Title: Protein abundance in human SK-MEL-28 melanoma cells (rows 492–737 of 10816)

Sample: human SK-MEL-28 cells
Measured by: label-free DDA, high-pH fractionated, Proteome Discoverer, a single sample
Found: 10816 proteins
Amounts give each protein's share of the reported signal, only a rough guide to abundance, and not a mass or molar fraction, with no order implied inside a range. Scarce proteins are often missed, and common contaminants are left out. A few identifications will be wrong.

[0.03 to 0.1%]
ABCF1 [Q8NE71]; ADSS2 [P30520]; AKR7A2 [O43488]; ALDH7A1 [P49419]; ALYREF [Q86V81]; ANXA11 [P50995]; ANXA4 [P09525]; AP2A1 [O95782]; ARPC1B [O15143]; ATP5F1C [P36542]; ATP6V1B2 [P21281]; BAG6 [P46379]; CACYBP [Q9HB71]; CCDC47 [Q96A33]; CCNT1 [O60563]; CD44 [P16070]; CNN3 [Q15417]; CNP [P09543]; COLGALT1 [Q8NBJ5]; CORO1B [Q9BR76]; COTL1 [Q14019]; COX4I1 [P13073]; CPNE1 [Q99829]; CSPG4 [Q6UVK1]; CTTN [Q14247].
CYCS [P99999]; DCTN1 [Q14203]; DCTN2 [Q13561]; DDB1 [Q16531]; DDX21 [Q9NR30]; DIAPH1 [O60610]; DLD [P09622]; DLST [P36957]; DNAJB1 [P25685]; DNAJB11 [Q9UBS4]; DNM1L [O00429]; DST [Q03001]; DTYMK [P23919]; DYNLL1 [P63167]; ECH1 [Q13011]; EEF1B2 [P24534]; EIF2A [Q9BY44]; EIF2S1 [P05198]; EIF3D [O15371]; EIF3E [P60228]; EIF3H [O15372]; EIF4G2 [P78344]; ELAVL1 [Q15717]; ERP44 [Q9BS26]; ESYT1 [Q9BSJ8].
ETF1 [P62495]; FKBP1A [P62942]; FUBP1 [Q96AE4]; G3BP2 [Q9UN86]; GET3 [O43681]; GFM1 [Q96RP9]; GLRX3 [O76003]; GRHPR [Q9UBQ7]; GSS [P48637]; GSTK1 [Q9Y2Q3]; GTPBP4 [Q9BZE4]; H2AZ2 [Q71UI9]; HMGB2 [P26583]; HNRNPA0 [Q13151]; HNRNPUL1 [Q9BUJ2]; HP1BP3 [Q5SSJ5]; HSD17B10 [Q99714]; HTATIP2 [Q9BUP3]; HUWE1 [Q7Z6Z7]; IARS2 [Q9NSE4]; ICAM1 [P05362]; IDH3A [P50213]; IFI16 [Q16666]; KARS1 [Q15046]; LAMP2 [P13473].
LARP1 [Q6PKG0]; MAGED2 [Q9UNF1]; MLPH [Q9BV36]; MOGS [Q13724]; MTA2 [O94776]; NAA10 [P41227]; NACA [E9PAV3]; NAGK [Q9UJ70]; NAP1L1 [P55209]; NCAPD2 [Q15021]; NOP2 [P46087]; NOP58 [Q9Y2X3]; NSF [P46459]; NSUN2 [Q08J23]; NT5E [P21589]; NUP50 [Q9UKX7]; NUP93 [Q8N1F7]; P3H1 [Q32P28]; PABPC4 [Q13310]; PAK2 [Q13177]; PANK4 [Q9NVE7]; PCBP2 [Q15366]; PFKM [P08237]; PGLS [O95336]; PIR [O00625].
PITPNB [P48739]; PITRM1 [Q5JRX3]; PLS3 [P13797]; PMEL [P40967]; PMPCB [O75439]; PPFIBP1 [Q86W92]; PPM1G [O15355]; PRMT1 [Q99873]; PRPF19 [Q9UMS4]; PSMB1 [P20618]; PSMC3 [P17980]; PSMD13 [Q9UNM6]; PSMD3 [O43242]; PSMD6 [Q15008]; PSMD7 [P51665]; PTPN1 [P18031]; PUF60 [Q9UHX1]; QDPR [P09417]; RAD23B [P54727]; RAPH1 [Q70E73]; RBMX [P38159]; RCC1 [P18754]; RCN3 [Q96D15]; RNF213 [Q63HN8]; RPL11 [P62913].
RPL18A [Q02543]; RPL22 [P35268]; RPL29 [P47914]; RPL34 [P49207]; RPN2 [P04844]; RPS10 [P46783]; S100A6 [P06703]; SEPTIN7 [Q16181]; SFXN1 [Q9H9B4]; SIRPA [P78324]; SLC1A4 [P43007]; SMC3 [Q9UQE7]; SNRNP70 [P08621]; SNX2 [O60749]; SOD1 [P00441]; SPAG9 [O60271]; SRP14 [P37108]; SRRT [Q9BXP5]; ST13 [P50502]; STK10 [O94804]; STOM [P27105]; STX7 [O15400]; SWAP70 [Q9UH65]; SYNE2 [Q8WXH0]; TAGLN2 [P37802].
TCAF1 [Q9Y4C2]; TES [Q9UGI8]; THRAP3 [Q9Y2W1]; TMED10 [P49755]; TOP1 [P11387]; TP53BP1 [Q12888]; TPM4 [P67936]; TPT1 [P13693]; TRAP1 [Q12931]; TRIP11 [Q15643]; TRPV2 [Q9Y5S1]; TSN [Q15631]; TTC1 [Q99614]; TTLL12 [Q14166]; TUBA4A [P68366]; TUBB6 [Q9BUF5]; UBA6 [A0AVT1]; UBAP2L [Q14157]; UPP1 [Q16831]; VAPB [O95292]; VPS35 [Q96QK1]; XRN2 [Q9H0D6].

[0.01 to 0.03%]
ABCE1 [P61221]; ACSL1 [P33121]; ADH5 [P11766]; ADSL [P30566]; AHSA1 [O95433]; AIMP1 [Q12904]; AKAP9 [Q99996]; ALDH1A3 [P47895]; ANKS1A [Q92625]; ANP32B [Q92688]; ANXA7 [P20073]; ARFGEF2 [Q9Y6D5]; ATAD3A [Q9NVI7]; ATP6V1C1 [P21283]; BOP1 [Q14137]; CARS1 [P49589]; CBX3 [Q13185]; DPYSL2 [Q16555]; DYNC1LI2 [O43237]; EEA1 [Q15075].
EML4 [Q9HC35]; EPS8 [Q12929]; ERH [P84090]; FARSA [Q9Y285]; FLII [Q13045]; GAPVD1 [Q14C86]; GOLGA4 [Q13439]; GPD2 [P43304]; GSR [P00390]; HSPB1 [P04792]; IGF2BP2 [Q9Y6M1]; IPO5 [O00410]; ITGAV [P06756]; LASP1 [Q14847]; MLANA [Q16655]; MTREX [P42285]; NANS [Q9NR45]; NAPA [P54920]; NNT [Q13423]; NUP214 [P35658].
PDHB [P11177]; PFAS [O15067]; PFKL [P17858]; PFKP [Q01813]; POLR1A [O95602]; PPA1 [Q15181]; PPT1 [P50897]; PRDX3 [P30048]; PSME1 [Q06323]; PYGL [P06737]; RAD50 [Q92878]; RBBP4 [Q09028]; RBM10 [P98175]; RPA1 [P27694]; S100A10 [P60903]; SCAMP3 [O14828]; SF3A3 [Q12874]; SKP1 [P63208]; SRI [P30626]; SRSF2 [Q01130].
SUPT5H [O00267]; TBCA [O75347]; THOP1 [P52888]; TJP2 [Q9UDY2]; TMEM43 [Q9BTV4]; TPD52 [P55327]; TPP2 [P29144]; TUBB3 [Q13509]; TXLNA [P40222]; U2AF2 [P26368]; UBE2L3 [P68036]; UBE2N [P61088]; USP14 [P54578]; UTRN [P46939].